Polar metabolites identified in human HEK293T cell extracts by HILIC negative-mode LC-MS/MS

HEK293T human embryonic kidney cells were transfected with a GFP control plasmid or with a plasmid overexpressing SCCPDH, a poorly characterized putative oxidoreductase related to saccharopine dehydrogenase. The GFP cells were then treated with vehicle or with the cystic fibrosis corrector elexacaftor (VX-445), which binds SCCPDH. Water-soluble metabolites were extracted from cell pellets and pooled across all conditions into a quality-control sample, which was profiled by hydrophilic-interaction chromatography with negative-mode tandem mass spectrometry.

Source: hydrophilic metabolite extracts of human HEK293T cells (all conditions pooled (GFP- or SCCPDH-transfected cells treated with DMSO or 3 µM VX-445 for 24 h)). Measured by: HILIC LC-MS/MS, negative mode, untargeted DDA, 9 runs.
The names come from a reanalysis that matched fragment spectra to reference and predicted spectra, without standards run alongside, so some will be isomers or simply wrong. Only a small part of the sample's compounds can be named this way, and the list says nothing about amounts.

Phenylalanine: seen in 9 of 9 runs; Citric acid: seen in 7 of 9 runs; Arginine: seen in 6 of 9 runs; Cystathionine: seen in 6 of 9 runs; Histidine: seen in 6 of 9 runs; IMP: seen in 6 of 9 runs; N-Acetylglutamic acid: seen in 6 of 9 runs; Spaglumic acid: seen in 6 of 9 runs; Threonine: seen in 6 of 9 runs; Tryptophan: seen in 6 of 9 runs; Tyrosine: seen in 6 of 9 runs; Aspartic acid: seen in 5 of 9 runs; Glutamine: seen in 5 of 9 runs; S-Adenosylhomocysteine: seen in 5 of 9 runs; Threonic acid: seen in 5 of 9 runs; Uric acid: seen in 5 of 9 runs; 4-Hydroxyproline: seen in 4 of 9 runs; Glutamic acid: seen in 4 of 9 runs; Pseudouridine: seen in 4 of 9 runs; UDP: seen in 4 of 9 runs; Cysteic acid: seen in 3 of 9 runs; gamma-Glutamylcysteine: seen in 2 of 9 runs; Taurine: seen in 2 of 9 runs.

Amino acids make up much of the list, together with intermediates of sulfur amino acid metabolism such as cystathionine, S-adenosylhomocysteine, gamma-glutamylcysteine and taurine. Because the sample pools cells with and without SCCPDH overexpression and drug treatment, it describes HEK293T polar metabolism in general rather than any one condition, and the runs are repeat injections of this single pooled sample rather than independent biological replicates. Only compounds confirmed by fragment spectra are listed, so many abundant cellular metabolites are missing from the list.